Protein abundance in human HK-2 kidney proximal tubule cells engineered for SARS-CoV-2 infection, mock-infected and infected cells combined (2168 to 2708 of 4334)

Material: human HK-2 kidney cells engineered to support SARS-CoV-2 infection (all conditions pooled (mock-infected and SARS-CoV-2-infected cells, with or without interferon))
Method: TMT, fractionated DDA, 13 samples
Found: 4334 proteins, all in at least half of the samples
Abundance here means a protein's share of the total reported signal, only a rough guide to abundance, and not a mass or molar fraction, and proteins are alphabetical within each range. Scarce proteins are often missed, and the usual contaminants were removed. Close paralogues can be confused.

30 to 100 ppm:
AAK1 (Uncharacterized protein FLJ45252); AARSD1 (Alanyl-tRNA editing protein Aarsd1); AASDHPPT (L-aminoadipate-semialdehyde dehydrogenase-phosphopantetheinyl transferase); ABHD10 (Palmitoyl-protein thioesterase ABHD10, mitochondrial); ABHD12 (Lysophosphatidylserine lipase ABHD12); ABLIM1 (Actin-binding LIM protein 1); ACSL3 (Fatty acid CoA ligase Acsl3); AGA (N(4)-(beta-N-acetylglucosaminyl)-L-asparaginase); AGFG1 (Arf-GAP domain and FG repeat-containing protein 1); AGL (Glycogen debranching enzyme); AGO2 (Protein argonaute-2); AIDA (Axin interactor, dorsalization-associated protein); AKAP8L (A-kinase anchor protein 8-like); AKR1C3/AKR1C8 (Aldo-keto reductase family 1 member C3); ANKRD17 (Ankyrin repeat domain-containing protein 17); ANO6 (Anoctamin-6); AP1B1 (AP-1 complex subunit beta-1).
AP3D1 (AP-3 complex subunit delta-1); APOO (MICOS complex subunit MIC26); APP (Amyloid-beta precursor protein); ARFGAP2 (ADP-ribosylation factor GTPase-activating protein 2); ARFGEF2 (Brefeldin A-inhibited guanine nucleotide-exchange protein 2); ARHGEF18 (Rho guanine nucleotide exchange factor 18); ARHGEF2 (Rho guanine nucleotide exchange factor 2); ARIH1 (E3 ubiquitin-protein ligase ARIH1); ARL8B/ARL8A (ADP-ribosylation factor-like protein 8B); ARMC6 (Armadillo repeat-containing protein 6); ARMT1 (Damage-control phosphatase ARMT1); ARPP19 (cAMP-regulated phosphoprotein 19); ARRB1/ARRB2 (Beta-arrestin-1); ASCC3 (Activating signal cointegrator 1 complex subunit 3); ASMTL (Probable bifunctional dTTP/UTP pyrophosphatase/methyltransferase protein); ASNS (Asparagine synthetase [glutamine-hydrolyzing]); ASS1 (Argininosuccinate synthase).
ATAD1 (Outer mitochondrial transmembrane helix translocase); ATF1 (Cyclic AMP-dependent transcription factor ATF-1); ATL3 (Atlastin-3); ATP13A1 (Endoplasmic reticulum transmembrane helix translocase); ATP2B4 (Plasma membrane calcium-transporting ATPase 4); ATP5F1D (ATP synthase F(1) complex subunit delta, mitochondrial); ATP5MK (ATP synthase F(0) complex subunit k, mitochondrial); ATP6V1C1 (V-type proton ATPase subunit C 1); ATP6V1G1 (V-type proton ATPase subunit G 1); BCL7B/BCL7A (B-cell CLL/lymphoma 7 protein family member B); BDH1 (D-beta-hydroxybutyrate dehydrogenase, mitochondrial); BDH2 (Dehydrogenase/reductase SDR family member 6); BID (BH3-interacting domain death agonist); BRK1 (Protein BRICK1); BROX (BRO1 domain-containing protein BROX); BUD31 (Protein BUD31 homolog); C11orf98 (Uncharacterized protein C11orf98).
C1orf52 (UPF0690 protein C1orf52); C9orf78 (Splicing factor C9orf78); CAMK2D (Calcium/calmodulin-dependent protein kinase type II subunit delta); CAMK2G/CAMK2B (Calcium/calmodulin-dependent protein kinase type II subunit gamma); CAP2 (Adenylyl cyclase-associated protein 2); CASP7 (Caspase-7); CBR3 (Carbonyl reductase [NADPH] 3); CC2D1A (Coiled-coil and C2 domain-containing protein 1A); CCDC25 (Coiled-coil domain-containing protein 25); CCDC43 (Coiled-coil domain-containing protein 43); CCDC86 (Coiled-coil domain-containing protein 86); CCDC91 (Coiled-coil domain-containing protein 91); CCS (Copper chaperone for superoxide dismutase); CCZ1B/CCZ1 (Vacuolar fusion protein CCZ1 homolog B); CD151 (CD151 antigen); CD276 (CD276 antigen); CD70 (CD70 antigen).
CDK2 (Cyclin-dependent kinase 2); CDK6 (Cyclin-dependent kinase 6); CEBPB (CCAAT/enhancer-binding protein beta); CEMIP2 (Cell surface hyaluronidase CEMIP2); CEP43 (Centrosomal protein 43); CFAP20 (Cilia- and flagella-associated protein 20); CHCHD2/CHCHD2P9 (Coiled-coil-helix-coiled-coil-helix domain-containing protein 2); CHID1 (Chitinase domain-containing protein 1); CHMP7 (Charged multivesicular body protein 7); CIT (Citron Rho-interacting kinase); CKAP2 (Cytoskeleton-associated protein 2); CLEC3B (Tetranectin); CLIP2 (CAP-Gly domain-containing linker protein 2); CLNS1A (Methylosome subunit pICln); CLPP (ATP-dependent Clp protease proteolytic subunit, mitochondrial); CMAS (N-acylneuraminate cytidylyltransferase); COA3 (Cytochrome c oxidase assembly factor 3 homolog, mitochondrial).
COL4A2 (Collagen alpha-2(IV) chain); COL7A1 (Collagen alpha-1(VII) chain); COPG2 (Coatomer subunit gamma-2); COPS3 (COP9 signalosome complex subunit 3); COX14 (Cytochrome c oxidase assembly protein COX14); COX20 (Cytochrome c oxidase assembly protein COX20, mitochondrial); COX7A2L (Cytochrome c oxidase subunit 7A2-like, mitochondrial); COX7C (Cytochrome c oxidase subunit 7C, mitochondrial); CPPED1 (Serine/threonine-protein phosphatase CPPED1); CPSF3 (Cleavage and polyadenylation specificity factor subunit 3); CROCC (Rootletin); CTBP2 (C-terminal-binding protein 2); CTDP1 (RNA polymerase II subunit A C-terminal domain phosphatase); CTR9 (RNA polymerase-associated protein CTR9 homolog); CTSA (Lysosomal protective protein); CTSS (Cathepsin S); CTTNBP2NL (CTTNBP2 N-terminal-like protein).
CUX1 (Homeobox protein cut-like 1); CWC15 (Spliceosome-associated protein CWC15 homolog); CXorf38 (Uncharacterized protein CXorf38); CYB5A (Cytochrome b5); CYB5B (Cytochrome b5 type B); CYFIP1/CYFIP2 (Cytoplasmic FMR1-interacting protein 1); DAB2 (Disabled homolog 2); DAPK3 (Death-associated protein kinase 3); DCK (Deoxycytidine kinase); DCTPP1 (dCTP pyrophosphatase 1); DDA1 (DET1- and DDB1-associated protein 1); DDX20 (Probable ATP-dependent RNA helicase DDX20); DDX39A (ATP-dependent RNA helicase DDX39A); DDX47 (Probable ATP-dependent RNA helicase DDX47); DDX50 (ATP-dependent RNA helicase DDX50); DDX54 (ATP-dependent RNA helicase DDX54); DERPC (Decreased expression in renal and prostate cancer protein).
DNAJC11 (DnaJ homolog subfamily C member 11); DNAJC13 (DnaJ homolog subfamily C member 13); DNAJC21 (DnaJ homolog subfamily C member 21); DPM1 (Dolichol-phosphate mannosyltransferase subunit 1); DR1 (Protein Dr1); DRAP1 (Dr1-associated corepressor); DST (Dystonin); DTD1 (D-aminoacyl-tRNA deacylase 1); EEF1E1 (Eukaryotic translation elongation factor 1 epsilon-1); EIF4A2 (Eukaryotic initiation factor 4A-II); EIF4G3 (Eukaryotic translation initiation factor 4 gamma 3); EMC1 (ER membrane protein complex subunit 1); EMC7 (Endoplasmic reticulum membrane protein complex subunit 7); EMG1 (Ribosomal RNA small subunit methyltransferase NEP1); EMSY (BRCA2-interacting transcriptional repressor EMSY); ENO3 (Beta-enolase); ENOPH1 (Enolase-phosphatase E1).
EPB41L1 (Band 4.1-like protein 1); EPHB2 (Ephrin type-B receptor 2); EPS15 (Epidermal growth factor receptor substrate 15); EPS15L1 (Epidermal growth factor receptor substrate 15-like 1); ERGIC3 (Endoplasmic reticulum-Golgi intermediate compartment protein 3); ERVK3-1 (Endogenous retrovirus group K3 member 1); ESF1 (ESF1 homolog); ETS1 (Protein C-ets-1); EXOC1 (Exocyst complex component 1); EXOSC1 (Exosome complex component CSL4); F11R (Junctional adhesion molecule A); F8A1 (40-kDa huntingtin-associated protein); FAHD2A/FAHD2B (Oxaloacetate tautomerase FAHD2A, mitochondrial); FAM136A (Protein FAM136A); FAM3C (Protein FAM3C); FBN1 (Fibrillin-1); FIS1 (Mitochondrial fission 1 protein).
FKBP14 (Peptidyl-prolyl cis-trans isomerase FKBP14); FNBP1 (Formin-binding protein 1); FNBP1L (Formin-binding protein 1-like); FUNDC2 (FUN14 domain-containing protein 2); GATAD2B (Transcriptional repressor p66-beta); GBA1 (Lysosomal acid glucosylceramidase); GBF1 (Golgi-specific brefeldin A-resistance guanine nucleotide exchange factor 1); GCC2 (GRIP and coiled-coil domain-containing protein 2); GDF15 (Growth/differentiation factor 15); GET3 (ATPase GET3); GINS4 (DNA replication complex GINS protein SLD5); GIT1 (ARF GTPase-activating protein GIT1); GNAS (Guanine nucleotide-binding protein G(s) subunit alpha isoforms short); GNB4 (Guanine nucleotide-binding protein subunit beta-4); GNL2 (Nucleolar GTP-binding protein 2); GOLGA4 (Golgin subfamily A member 4); GORASP2 (Golgi reassembly-stacking protein 2).
GPATCH4 (G patch domain-containing protein 4); GPRC5A (Retinoic acid-induced protein 3); GPT2 (Alanine aminotransferase 2); GPX1 (Glutathione peroxidase 1); GPX4 (Phospholipid hydroperoxide glutathione peroxidase GPX4); GREM1 (Gremlin-1); GSTZ1 (Maleylacetoacetate isomerase); GTF2A1 (Transcription initiation factor IIA subunit 1); GTF2A2/ANKRD11 (Transcription initiation factor IIA subunit 2); GTF2E2 (Transcription initiation factor IIE subunit beta); GTPBP1 (GTP-binding protein 1); H2AC21 (Histone H2A type 2-B); H2AX (Histone H2AX); HACD3 (Very-long-chain (3R)-3-hydroxyacyl-CoA dehydratase 3); HAGH (Hydroxyacylglutathione hydrolase, mitochondrial); HAUS6 (HAUS augmin-like complex subunit 6); HAUS8 (HAUS augmin-like complex subunit 8).
HDAC1 (Histone deacetylase 1); HDAC6 (Protein deacetylase HDAC6); HDDC2 (5'-deoxynucleotidase HDDC2); HEATR3 (HEAT repeat-containing protein 3); HEBP2 (Heme-binding protein 2); HIRIP3 (HIRA-interacting protein 3); HMGN5 (High mobility group nucleosome-binding domain-containing protein 5); HNF1B (Hepatocyte nuclear factor 1-beta); HOMER3 (Homer protein homolog 3); HSPBP1 (Hsp70-binding protein 1); HSPE1-MOB4 (10 kDa heat shock protein, mitochondrial); HTATIP2 (Protein HTATIP2); HTT (Huntingtin); IDI1 (Isopentenyl-diphosphate Delta-isomerase 1); IFRD1 (Interferon-related developmental regulator 1); IFT27 (Intraflagellar transport protein 27 homolog); IGBP1 (Immunoglobulin-binding protein 1).
IKBKG (NF-kappa-B essential modulator); IMUP (Immortalization up-regulated protein); IRGQ (Immunity-related GTPase family Q protein); ITCH (E3 ubiquitin-protein ligase Itchy homolog); JMJD6 (Bifunctional arginine demethylase and lysyl-hydroxylase JMJD6); KCMF1 (E3 ubiquitin-protein ligase KCMF1); KGD4 (Alpha-ketoglutarate dehydrogenase component 4); KIF14 (Kinesin-like protein KIF14); KIF15 (Kinesin-like protein KIF15); KIFBP (KIF-binding protein); KIFC3 (Kinesin-like protein KIFC3); KNSTRN (Small kinetochore-associated protein); KPNA1 (Importin subunit alpha-5); KRR1 (KRR1 small subunit processome component homolog); LAMP2 (Lysosome-associated membrane glycoprotein 2); LEO1 (RNA polymerase-associated protein LEO1); LGALS3BP (Galectin-3-binding protein).
LGALS8 (Galectin-8); LIG3 (DNA ligase 3); LMAN2 (Vesicular integral-membrane protein VIP36); LNPEP (Leucyl-cystinyl aminopeptidase); LRRFIP2 (Leucine-rich repeat flightless-interacting protein 2); LSM7 (U6 snRNA-associated Sm-like protein LSm7); LSS (Lanosterol synthase); LTV1 (Protein LTV1 homolog); LYPLAL1 (Lysophospholipase-like protein 1); LZIC (Protein LZIC); LZTFL1 (Leucine zipper transcription factor-like protein 1); M6PR (Cation-dependent mannose-6-phosphate receptor); MAD1L1 (Mitotic spindle assembly checkpoint protein MAD1); MAP2K4 (Dual specificity mitogen-activated protein kinase kinase 4); MAP3K7 (Mitogen-activated protein kinase kinase kinase 7); MAP7D1 (MAP7 domain-containing protein 1); MAPK9 (Mitogen-activated protein kinase 9).
MAPRE2 (Microtubule-associated protein RP/EB family member 2); MARCKSL1 (MARCKS-related protein); MBD2 (Methyl-CpG-binding domain protein 2); MBD3 (Methyl-CpG-binding domain protein 3); MCCC2 (Methylcrotonoyl-CoA carboxylase beta chain, mitochondrial); MEAF6 (Chromatin modification-related protein MEAF6); MED15 (Mediator of RNA polymerase II transcription subunit 15); MED8 (Mediator of RNA polymerase II transcription subunit 8); MEMO1 (Protein MEMO1); METTL3 (N(6)-adenosine-methyltransferase catalytic subunit METTL3); MGST3 (Glutathione S-transferase 3, mitochondrial); MICALL1 (MICAL-like protein 1); MIDEAS (Mitotic deacetylase-associated SANT domain protein); MLF2 (Myeloid leukemia factor 2); MMS19 (MMS19 nucleotide excision repair protein homolog); MMTAG2 (Multiple myeloma tumor-associated protein 2); MOB1B/MOB1A (MOB kinase activator 1B).
MPZL1 (Myelin protein zero-like protein 1); MRM3 (rRNA methyltransferase 3, mitochondrial); MRPL1 (Large ribosomal subunit protein uL1m); MRPL2 (Large ribosomal subunit protein uL2m); MRPL20 (Large ribosomal subunit protein bL20m); MRPL32 (Large ribosomal subunit protein bL32m); MRPL39 (Large ribosomal subunit protein mL39); MRPL42 (Large ribosomal subunit protein mL42); MRPL44 (Large ribosomal subunit protein mL44); MRPL45 (Large ribosomal subunit protein mL45); MRPL50 (Large ribosomal subunit protein mL50); MRPL53 (Large ribosomal subunit protein mL53); MRPL9 (Large ribosomal subunit protein bL9m); MRPS25 (Small ribosomal subunit protein mS25); MRPS26 (Small ribosomal subunit protein mS26); MRPS31 (Small ribosomal subunit protein mS31); MRPS35 (Small ribosomal subunit protein mS35).
MRPS9 (Small ribosomal subunit protein uS9m); MT-ATP8 (ATP synthase F(0) complex subunit 8); MTCH2 (Mitochondrial carrier homolog 2); MTHFD2 (Bifunctional methylenetetrahydrofolate dehydrogenase/cyclohydrolase, mitochondrial); MVD (Diphosphomevalonate decarboxylase); MXRA7 (Matrix-remodeling-associated protein 7); MYH14 (Myosin-14); NAA25 (N-alpha-acetyltransferase 25, NatB auxiliary subunit); NAA30 (N-alpha-acetyltransferase 30); NAE1 (NEDD8-activating enzyme E1 regulatory subunit); NAGK (N-acetyl-D-glucosamine kinase); NAT10 (RNA cytidine acetyltransferase); NCOR1 (Nuclear receptor corepressor 1); NDRG3 (Protein NDRG3); NDUFA12 (NADH dehydrogenase [ubiquinone] 1 alpha subcomplex subunit 12); NDUFB1 (NADH dehydrogenase [ubiquinone] 1 beta subcomplex subunit 1); NDUFB9 (NADH dehydrogenase [ubiquinone] 1 beta subcomplex subunit 9).
NDUFS2 (NADH dehydrogenase [ubiquinone] iron-sulfur protein 2, mitochondrial); NDUFS7 (NADH dehydrogenase [ubiquinone] iron-sulfur protein 7, mitochondrial); NDUFS8 (NADH dehydrogenase [ubiquinone] iron-sulfur protein 8, mitochondrial); NECAP2 (Adaptin ear-binding coat-associated protein 2); NECTIN2 (Nectin-2); NEDD4L (E3 ubiquitin-protein ligase NEDD4-like); NEFH (Neurofilament heavy polypeptide); NEK7 (Serine/threonine-protein kinase Nek7); NEK9 (Serine/threonine-protein kinase Nek9); NHERF1 (Na(+)/H(+) exchange regulatory cofactor NHE-RF1); NIP7 (60S ribosome subunit biogenesis protein NIP7 homolog); NLN (Neurolysin, mitochondrial); NMRAL1 (NmrA-like family domain-containing protein 1); NOL10 (Nucleolar protein 10); NOL11 (Nucleolar protein 11); NOL9 (Polynucleotide 5'-hydroxyl-kinase NOL9); NOP10 (H/ACA ribonucleoprotein complex subunit 3).
NOP14 (Nucleolar protein 14); NOTCH2 (Neurogenic locus notch homolog protein 2); NRBP1 (Nuclear receptor-binding protein); NRDC (Nardilysin); NSD2 (Histone-lysine N-methyltransferase NSD2); NSUN5/NSUN5P2/NSUN5P1 (28S rRNA (cytosine-C(5))-methyltransferase); NUB1 (NEDD8 ultimate buster 1); NUDCD3 (NudC domain-containing protein 3); NUDT15 (Nucleotide triphosphate diphosphatase NUDT15); NUP107 (Nuclear pore complex protein Nup107); NUP210 (Nuclear pore membrane glycoprotein 210); NUP43 (Nucleoporin Nup43); NUP88 (Nuclear pore complex protein Nup88); NXN (Nucleoredoxin); OGFR (Opioid growth factor receptor); OXCT1 (Succinyl-CoA:3-ketoacid coenzyme A transferase 1, mitochondrial); P3H3 (Prolyl 3-hydroxylase 3).
PAFAH1B3 (Platelet-activating factor acetylhydrolase IB subunit alpha1); PAK1IP1 (p21-activated protein kinase-interacting protein 1); PAK3 (Serine/threonine-protein kinase PAK 3); PAK4 (Serine/threonine-protein kinase PAK 4); PALS2 (Protein PALS2); PARD6B (Partitioning defective 6 homolog beta); PARG (Poly(ADP-ribose) glycohydrolase); PAXX (Protein PAXX); PBK (Lymphokine-activated killer T-cell-originated protein kinase); PC (Pyruvate carboxylase, mitochondrial); PCK2 (Phosphoenolpyruvate carboxykinase [GTP], mitochondrial); PCM1 (Pericentriolar material 1 protein); PDCD4 (Programmed cell death protein 4); PDCL (Phosducin-like protein); PDE12 (2',5'-phosphodiesterase 12); PDPR (Pyruvate dehydrogenase phosphatase regulatory subunit, mitochondrial); PHF23 (PHD finger protein 23).
PICALM (Phosphatidylinositol-binding clathrin assembly protein); PIK3C3 (Phosphatidylinositol 3-kinase catalytic subunit type 3); PIP4P1 (Type 1 phosphatidylinositol 4,5-bisphosphate 4-phosphatase); PIP5K1A (Phosphatidylinositol 4-phosphate 5-kinase type-1 alpha); PLAU (Urokinase-type plasminogen activator); PLCB3 (1-phosphatidylinositol 4,5-bisphosphate phosphodiesterase beta-3); PLCG1 (1-phosphatidylinositol 4,5-bisphosphate phosphodiesterase gamma-1); PLP2 (Proteolipid protein 2); PLPBP (Pyridoxal phosphate homeostasis protein); PLXNA1 (Plexin-A1); PNO1 (RNA-binding protein PNO1); PNPT1 (Polyribonucleotide nucleotidyltransferase 1, mitochondrial); POGLUT3 (Protein O-glucosyltransferase 3); POLA1 (DNA polymerase alpha catalytic subunit); POLQ (DNA polymerase theta); POLR1D (DNA-directed RNA polymerases I and III subunit RPAC2); POLR2C (DNA-directed RNA polymerase II subunit RPB3).
POLR2D (DNA-directed RNA polymerase II subunit RPB4); POLR2H (DNA-directed RNA polymerases I, II, and III subunit RPABC3); PPFIBP1 (Liprin-beta-1); PPIE (Peptidyl-prolyl cis-trans isomerase E); PPM1A (Protein phosphatase 1A); PPM1F (Protein phosphatase 1F); PPP1R7 (Protein phosphatase 1 regulatory subunit 7); PPP2CB (Serine/threonine-protein phosphatase 2A catalytic subunit beta isoform); PPP2R1B (Serine/threonine-protein phosphatase 2A 65 kDa regulatory subunit A beta isoform); PPP2R5E (Serine/threonine-protein phosphatase 2A 56 kDa regulatory subunit epsilon isoform); PPP4R1 (Serine/threonine-protein phosphatase 4 regulatory subunit 1); PRKACA/PRKACB (cAMP-dependent protein kinase catalytic subunit alpha); PRKCA (Protein kinase C alpha type); PRKCD (Protein kinase C delta type); PRPF18 (Pre-mRNA-splicing factor 18); PRPF38A (Pre-mRNA-splicing factor 38A); PRPSAP2 (Phosphoribosyl pyrophosphate synthase-associated protein 2).
PSMG1 (Proteasome assembly chaperone 1); PSPH (Phosphoserine phosphatase); PTER (N-acetyltaurine hydrolase); PTPA (Serine/threonine-protein phosphatase 2A activator); PTRH2 (Peptidyl-tRNA hydrolase 2, mitochondrial); PUM3 (Pumilio homolog 3); PURA (Transcriptional activator protein Pur-alpha); PYCR2 (Pyrroline-5-carboxylate reductase 2); PYCR3 (Pyrroline-5-carboxylate reductase 3); QDPR (Dihydropteridine reductase); QRICH1 (Transcriptional regulator QRICH1); RAB18 (Ras-related protein Rab-18); RAB6A (Ras-related protein Rab-6A); RABEP1 (Rab GTPase-binding effector protein 1); RABGAP1 (Rab GTPase-activating protein 1); RABL3 (Rab-like protein 3); RAC2 (Ras-related C3 botulinum toxin substrate 2).
RALB (Ras-related protein Ral-B); RBBP5 (Retinoblastoma-binding protein 5); RBM12B (RNA-binding protein 12B); RBM27 (RNA-binding protein 27); RBM33 (RNA-binding protein 33); RBM42 (RNA-binding protein 42); RBMS1 (RNA-binding motif, single-stranded-interacting protein 1); RCN2 (Reticulocalbin-2); RCOR1 (REST corepressor 1); RELL1 (RELT-like protein 1); RFC5 (Replication factor C subunit 5); RNASEH2A (Ribonuclease H2 subunit A); RNF126 (E3 ubiquitin-protein ligase RNF126); RNF181 (E3 ubiquitin-protein ligase RNF181); RNF2 (E3 ubiquitin-protein ligase RING2); RO60 (RNA-binding protein RO60); RPE (Ribulose-phosphate 3-epimerase).
RPL37 (Large ribosomal subunit protein eL37); RPL7L1 (Ribosomal protein uL30-like); RPP38 (Ribonuclease P protein subunit p38); RPRD1A (Regulation of nuclear pre-mRNA domain-containing protein 1A); RPS27L (Ribosomal protein eS27-like); RPS6KA1 (Ribosomal protein S6 kinase alpha-1); RPS6KB1 (Ribosomal protein S6 kinase beta-1); RRAS (Ras-related protein R-Ras); RRP15 (RRP15-like protein); RRP9 (U3 small nucleolar RNA-interacting protein 2); RTCA (RNA 3'-terminal phosphate cyclase); RTF1 (RNA polymerase-associated protein RTF1 homolog); RTKN (Rhotekin); S100A16 (Protein S100-A16); S100A2 (Protein S100-A2); SAFB2 (Scaffold attachment factor B2); SCO1 (Protein SCO1 homolog, mitochondrial).
SCRIB (Protein scribble homolog); SDF2 (Stromal cell-derived factor 2); SEC14L2 (SEC14-like protein 2); SEMA3C (Semaphorin-3C); SEPTIN10 (Septin-10); SERF2 (Small EDRK-rich factor 2); SF3B4 (Splicing factor 3B subunit 4); SFSWAP (Splicing factor, suppressor of white-apricot homolog); SKIC8 (Superkiller complex protein 8); SLAIN2 (SLAIN motif-containing protein 2); SLC16A1 (Monocarboxylate transporter 1); SLC1A5 (Neutral amino acid transporter B(0)); SLC4A2 (Anion exchange protein 2); SMAD3/SMAD2 (Mothers against decapentaplegic homolog 3); SMAP1 (Stromal membrane-associated protein 1); SMTN (Smoothelin); SNRPG/SNRPGP15 (Small nuclear ribonucleoprotein G).
SORBS3 (Vinexin); SP1 (Transcription factor Sp1); SPAG7 (Sperm-associated antigen 7); SPIN1 (Spindlin-1); SQOR (Sulfide:quinone oxidoreductase, mitochondrial); SRGAP2 (SLIT-ROBO Rho GTPase-activating protein 2); SRP19 (Signal recognition particle 19 kDa protein); SSU72 (RNA polymerase II subunit A C-terminal domain phosphatase SSU72); STAU2 (Double-stranded RNA-binding protein Staufen homolog 2); STIM1 (Stromal interaction molecule 1); STK38 (Serine/threonine-protein kinase 38); STK4/STK3 (Serine/threonine-protein kinase 4); STRBP (Spermatid perinuclear RNA-binding protein); STRN (Striatin); STX5 (Syntaxin-5); SUCLA2 (Succinate--CoA ligase [ADP-forming] subunit beta, mitochondrial); SUGP2 (SURP and G-patch domain-containing protein 2).
SUN1 (SUN domain-containing protein 1); SURF6 (Surfeit locus protein 6); SYMPK (Symplekin); SYNPO (Synaptopodin); TACC1 (Transforming acidic coiled-coil-containing protein 1); TAOK1 (Serine/threonine-protein kinase TAO1); TAPBP (Tapasin); TBC1D9B (TBC1 domain family member 9B); TBCD (Tubulin-specific chaperone D); TBRG4 (FAST kinase domain-containing protein 4); TDRD7 (Tudor domain-containing protein 7); TEAD1/TEAD4/TEAD3/… (Transcriptional enhancer factor TEF-1); TGFB1 (Transforming growth factor beta-1 proprotein); TGOLN2 (Trans-Golgi network integral membrane protein 2); THOC5 (THO complex subunit 5); THOC6 (THO complex subunit 6); TIMM23B/TIMM23 (Mitochondrial import inner membrane translocase subunit Tim23B).
TIMM50 (Mitochondrial import inner membrane translocase subunit TIM50); TIPRL (TIP41-like protein); TLK2 (Serine/threonine-protein kinase tousled-like 2); TM9SF2 (Transmembrane 9 superfamily member 2); TM9SF4 (Transmembrane 9 superfamily member 4); TMED4 (Transmembrane emp24 domain-containing protein 4); TMPRSS2 (Transmembrane protease serine 2); TNFRSF12A (Tumor necrosis factor receptor superfamily member 12A); TOMM20 (Mitochondrial import receptor subunit TOM20 homolog); TOMM22 (Mitochondrial import receptor subunit TOM22 homolog); TOPBP1 (DNA topoisomerase 2-binding protein 1); TOR1A (Torsin-1A); TRIM26 (Tripartite motif-containing protein 26); TRIM56 (E3 ubiquitin-protein ligase TRIM56); TRIOBP (TRIO and F-actin-binding protein); TRIP12 (E3 ubiquitin-protein ligase TRIP12); TRIP13 (Pachytene checkpoint protein 2 homolog).
TRIP4 (Activating signal cointegrator 1); TRMT112 (Multifunctional methyltransferase subunit TRM112-like protein); TRMT61A (tRNA (adenine(58)-N(1))-methyltransferase catalytic subunit TRMT61A); TRUB1 (Pseudouridylate synthase TRUB1); TUBB4A (Tubulin beta-4A chain); TXLNG (Gamma-taxilin); TXNDC9 (Thioredoxin domain-containing protein 9); UBA3 (NEDD8-activating enzyme E1 catalytic subunit); UBASH3B (Ubiquitin-associated and SH3 domain-containing protein B); UBE2A (Ubiquitin-conjugating enzyme E2 A); UBE2E1 (Ubiquitin-conjugating enzyme E2 E1); UBE2U (Ubiquitin-conjugating enzyme E2 U); UBFD1 (Ubiquitin domain-containing protein UBFD1); UBTD2 (Ubiquitin domain-containing protein 2); UBXN4 (UBX domain-containing protein 4); UBXN6 (UBX domain-containing protein 6); UCHL3 (Ubiquitin carboxyl-terminal hydrolase isozyme L3).
UCK2 (Uridine-cytidine kinase 2); UPF3B (Regulator of nonsense transcripts 3B); UPP1 (Uridine phosphorylase 1); UQCRH/UQCRHL (Cytochrome b-c1 complex subunit 6, mitochondrial); USP13 (Ubiquitin carboxyl-terminal hydrolase 13); USP15 (Ubiquitin carboxyl-terminal hydrolase 15); USP39 (Ubiquitin carboxyl-terminal hydrolase 39); USP8 (Ubiquitin carboxyl-terminal hydrolase 8); UTP14A (U3 small nucleolar RNA-associated protein 14 homolog A); UTP18 (U3 small nucleolar RNA-associated protein 18 homolog); VPS25 (Vacuolar protein-sorting-associated protein 25); WASF2 (Actin-binding protein WASF2); WASH3P/WASH2P/WASH6P/… (Putative WAS protein family homolog 3); WDR3 (WD repeat-containing protein 3); WDR44 (WD repeat-containing protein 44); WDR77 (Methylosome protein WDR77); WFS1 (Wolframin).
XAB2 (Pre-mRNA-splicing factor SYF1); XIAP (E3 ubiquitin-protein ligase XIAP); YTHDC1 (YTH domain-containing protein 1); YTHDF2 (YTH domain-containing family protein 2); ZC2HC1A (Zinc finger C2HC domain-containing protein 1A); ZCCHC8 (Zinc finger CCHC domain-containing protein 8); ZFAND1 (AN1-type zinc finger protein 1); ZFPL1 (Zinc finger protein-like 1); ZMPSTE24 (CAAX prenyl protease 1 homolog); ZNF148 (Zinc finger protein 148); ZNF384 (Zinc finger protein 384); ZNF462 (Zinc finger protein 462); ZNF787 (Zinc finger protein 787); ZPR1 (Zinc finger protein ZPR1).